Protein content of differentiated human HepaRG cells carrying a CRISPR vector control [1-368 of 2211]

HepaRG is a human hepatoma-derived progenitor cell line. When differentiated, it gives a mixture of hepatocyte-like and biliary-like cells that express many liver drug-metabolizing enzymes. These cells were transduced with a CRISPR/Cas9 vector carrying no guide against POR, which encodes NADPH:cytochrome P450 oxidoreductase, the electron donor for microsomal cytochrome P450 enzymes. They were then differentiated and lysed whole, and serve as the control for POR knockdown lines.

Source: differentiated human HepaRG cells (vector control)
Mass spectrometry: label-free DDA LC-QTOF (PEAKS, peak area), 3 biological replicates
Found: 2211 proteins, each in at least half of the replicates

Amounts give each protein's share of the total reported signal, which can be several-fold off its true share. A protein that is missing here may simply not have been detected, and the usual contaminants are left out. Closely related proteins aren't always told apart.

CES1  31000 ppm
KRT8  20000 ppm
GAPDH  17000 ppm
AHNAK  15000 ppm
ENO1  15000 ppm
PLEC  14000 ppm
ATP5F1B  13000 ppm
KRT18  11000 ppm
ATP5F1A  11000 ppm
TKT  9900 ppm
ALDH1A1  9900 ppm
HSPD1  9500 ppm
EPHX1  9400 ppm
FASN  9200 ppm
P4HB  8900 ppm
PPIA  8900 ppm
ALDH2  8500 ppm
MDH2  8300 ppm
ANXA2  7900 ppm
ACSL1  7100 ppm
SELENBP1  6800 ppm
AKR1B10  6400 ppm
EEF1A1  6400 ppm
KRT19  6400 ppm
HSPA5  5900 ppm
LMNA  5900 ppm
HADHA  5800 ppm
SOD2  5600 ppm
PRDX6  5500 ppm
PGK1  5500 ppm
LDHA  5400 ppm
ASS1  4700 ppm
PRDX1  4700 ppm
MAOA  4400 ppm
ALDH1L1  4400 ppm
EEF2  4300 ppm
CTSD  4300 ppm
G6PD  4200 ppm
ADH1B  4000 ppm
PCK2  3900 ppm
UGDH  3900 ppm
IDH1  3800 ppm
PRDX3  3800 ppm
HSP90B1  3600 ppm
HADHB  3600 ppm
MYH9  3400 ppm
ECHS1  3400 ppm
TPI1  3400 ppm
NAMPT  3300 ppm
PKM  3300 ppm
PTGR1  3300 ppm
ALB  3200 ppm
ACAT1  3200 ppm
DECR1  3200 ppm
PSAP  3200 ppm
ACADVL  3100 ppm
EHHADH  3000 ppm
PFN1  2900 ppm
FLNB  2900 ppm
PEBP1  2900 ppm
ACAA2  2800 ppm
HSPE1  2800 ppm
H2AC20  2800 ppm
ALDH6A1  2800 ppm
VCP  2700 ppm
AKR1C3  2700 ppm
HSP90AA1  2700 ppm
GPI  2700 ppm
GATM  2600 ppm
ANPEP  2600 ppm
GLUD1  2600 ppm
UBA1  2500 ppm
NNMT  2500 ppm
ALDH4A1  2500 ppm
AOX1  2500 ppm
ANXA5  2500 ppm
TST  2400 ppm
MAOB  2400 ppm
CLTC  2400 ppm
ACTN4  2400 ppm
HSPA9  2400 ppm
HSP90AB1  2300 ppm
ETFA  2300 ppm
CAT  2300 ppm
ACAA1  2300 ppm
NPM1  2300 ppm
SPTAN1  2300 ppm
ATP5PO  2200 ppm
CYP3A4  2200 ppm
TLN1  2200 ppm
PPIB  2200 ppm
HNRNPA2B1  2200 ppm
HNRNPU  2200 ppm
ETFB  2100 ppm
ANXA6  2100 ppm
HNRNPM  2100 ppm
PDIA3  2100 ppm
SCP2  2000 ppm
HNRNPC  2000 ppm
DDT  1900 ppm
ALDOA  1900 ppm
TUFM  1900 ppm
HP  1900 ppm
CALM2  1800 ppm
RPL4  1800 ppm
IDH2  1800 ppm
SPTBN1  1800 ppm
DPYSL2  1800 ppm
ALDH7A1  1800 ppm
AK2  1800 ppm
PDIA4  1800 ppm
DLD  1700 ppm
CES2  1700 ppm
PGAM1  1700 ppm
HSPB1  1700 ppm
GOT1  1700 ppm
YWHAE  1700 ppm
ACO2  1700 ppm
PHB1  1600 ppm
CYB5R3  1600 ppm
NCL  1600 ppm
DPP4  1600 ppm
HYOU1  1600 ppm
SULT2A1  1600 ppm
CALR  1600 ppm
RPS4X  1600 ppm
SHMT2  1600 ppm
HADH  1500 ppm
TPP1  1500 ppm
AIFM1  1500 ppm
GSTO1  1500 ppm
AKR7A3  1500 ppm
HSD17B10  1500 ppm
POR  1500 ppm
EEF1G  1500 ppm
PARK7  1500 ppm
CLU  1400 ppm
ALDH3A2  1400 ppm
VDAC1  1400 ppm
PRKDC  1400 ppm
CYB5A  1400 ppm
ACTC1  1400 ppm
MT-CO2  1400 ppm
FABP1  1400 ppm
ECHDC3  1400 ppm
RIDA  1400 ppm
HSD17B4  1400 ppm
GPD1  1400 ppm
XRCC6  1400 ppm
GSR  1400 ppm
RPS3A  1400 ppm
BLVRB  1300 ppm
RPL6  1300 ppm
HMGCS2  1300 ppm
FH  1300 ppm
GSTK1  1300 ppm
VCL  1300 ppm
GRHPR  1300 ppm
DYNC1H1  1300 ppm
HSPA8  1300 ppm
RPL7  1300 ppm
XRCC5  1200 ppm
AASS  1200 ppm
DHX9  1200 ppm
TALDO1  1200 ppm
FKBP5  1200 ppm
SOD1  1200 ppm
CYCS  1200 ppm
RPSA  1200 ppm
PRDX5  1200 ppm
RPLP2  1200 ppm
MIF  1200 ppm
RPS3  1200 ppm
ABAT  1200 ppm
MYL6  1200 ppm
SND1  1200 ppm
TXN  1200 ppm
AKR1A1  1200 ppm
RPL3  1200 ppm
RPLP0  1200 ppm
HEXB  1200 ppm
PTBP1  1200 ppm
EPHX2  1200 ppm
HBB  1200 ppm
ADH1C  1100 ppm
UGP2  1100 ppm
SERPINA1  1100 ppm
RACK1  1100 ppm
CCT2  1100 ppm
ALDH9A1  1100 ppm
ATP5F1C  1100 ppm
NNT  1100 ppm
ATP1A1  1100 ppm
STOM  1100 ppm
SLC25A1  1100 ppm
IMMT  1100 ppm
LRPPRC  1100 ppm
H4C1  1100 ppm
GAA  1100 ppm
TUBB  1100 ppm
TCP1  1100 ppm
AGXT  1100 ppm
FAH  1100 ppm
CCT3  1100 ppm
SUCLG2  1100 ppm
HNRNPA1  1100 ppm
ECH1  1100 ppm
MTHFD1  1100 ppm
DLST  1100 ppm
ACY1  1100 ppm
HSPA1A  1100 ppm
YWHAZ  1000 ppm
GOT2  1000 ppm
RPS13  1000 ppm
CS  1000 ppm
HIBADH  1000 ppm
CFL1  1000 ppm
VDAC2  1000 ppm
PPL  1000 ppm
TGM2  1000 ppm
EHD2  1000 ppm
RRBP1  1000 ppm
AHCY  1000 ppm
ALDOB  1000 ppm
SQOR  1000 ppm
TKFC  1000 ppm
PHB2  1000 ppm
CCT4  1000 ppm
MSN  980 ppm
EIF5A  980 ppm
CTSB  980 ppm
RPL7A  950 ppm
SDHA  950 ppm
ACSM2B  940 ppm
RPS7  940 ppm
TXNRD1  940 ppm
UQCRC2  920 ppm
PRKAR2A  920 ppm
CCT5  920 ppm
PRDX2  910 ppm
RPS2  910 ppm
UGT1A9  910 ppm
GANAB  910 ppm
CCT6A  910 ppm
PDIA6  900 ppm
ATP5PD  900 ppm
PGM1  880 ppm
MDH1  880 ppm
HPD  880 ppm
ILF2  880 ppm
PGD  880 ppm
COX5B  870 ppm
ACTA1  870 ppm, seen in 2 of 3
RPS18  870 ppm
FGG  870 ppm
ACADM  860 ppm
DBT  860 ppm
LAP3  850 ppm
PCBP1  850 ppm
CCT8  850 ppm
CBR1  850 ppm
SFPQ  850 ppm
DCXR  840 ppm
RPS25  840 ppm
COX5A  840 ppm
RPL10A  840 ppm
SLC25A13  830 ppm
RPLP1  830 ppm
MYO1C  830 ppm
HMGCL  830 ppm
S100A10  820 ppm
CAVIN1  810 ppm
GSTA2  810 ppm
RAN  810 ppm
ACLY  800 ppm
ATP5PB  800 ppm
DBI  800 ppm
TAGLN2  790 ppm
PSME1  790 ppm
APRT  790 ppm
RPS20  790 ppm
COX6B1  790 ppm
RPL18  790 ppm
ECI1  780 ppm
PPP2R1A  770 ppm
UQCRC1  760 ppm
PCCA  760 ppm
GBE1  760 ppm
PSMD11  760 ppm
ALDH1B1  740 ppm
ILF3  740 ppm
CNDP2  740 ppm
RPL12  740 ppm
CANX  740 ppm
ACSM2A  740 ppm
RPN1  730 ppm
HBA1  730 ppm
HDLBP  730 ppm
GCN1  720 ppm
GGT5  720 ppm
RPS5  720 ppm
ASL  710 ppm
IQGAP1  710 ppm
PYGL  710 ppm
CAND1  710 ppm
SORD  700 ppm
HGD  700 ppm
NONO  700 ppm
BDH2  700 ppm
MTTP  690 ppm
MAT1A  690 ppm
RPS9  680 ppm
MATR3  680 ppm
RPL23  680 ppm
GLRX  680 ppm
UGT1A6  680 ppm
PCCB  680 ppm
COPA  680 ppm
EEF1B2  670 ppm
HNRNPK  670 ppm
SUCLG1  670 ppm
TMT1B  670 ppm
ANXA1  660 ppm
GLO1  660 ppm
EEF1D  660 ppm
GDI2  660 ppm
CCT7  650 ppm
RPL13  650 ppm
PA2G4  650 ppm
ACSL5  640 ppm
RPS12  640 ppm
Cytoplasmic polyadenylation element-binding protein 1 (H3BNC9)  640 ppm
RPS17  640 ppm
CPT2  640 ppm
AK3  640 ppm
SLC25A5  640 ppm
ADH5  640 ppm
ITGB1  640 ppm
RPS19  630 ppm
PGM2  630 ppm
RPL5  630 ppm
PSMD2  630 ppm
FGA  620 ppm
ACO1  620 ppm
HAO1  620 ppm
RPL11  610 ppm
PEPD  610 ppm
PRKCSH  610 ppm
RPL35A  610 ppm
CMPK1  610 ppm
RPL21  610 ppm
PDHB  610 ppm
ATP5F1D  610 ppm
AKR1C1  600 ppm
NIPSNAP1  600 ppm
SEPT2  600 ppm
SEPTIN2  600 ppm
RPL23A  600 ppm
ALAD  600 ppm
ACADSB  600 ppm
ACAT2  600 ppm
PDHA1  590 ppm
IVD  590 ppm
MCCC2  580 ppm
LMNB1  580 ppm
ANXA4  580 ppm
CAP1  570 ppm
SPR  570 ppm

Liver carboxylesterase CES1 leads the list, followed by epithelial keratin 8; keratin 18 and abundant glycolytic and mitochondrial enzymes are also near the top. Hepatic enzymes such as epoxide hydrolase EPHX1, ALDH1A1, ADH1B, the urea cycle enzyme ASS1 and UGT1A6 point to hepatocyte-like differentiation. Keratin 19, a cholangiocyte marker, is consistent with the biliary-like cells that arise in differentiated HepaRG cultures.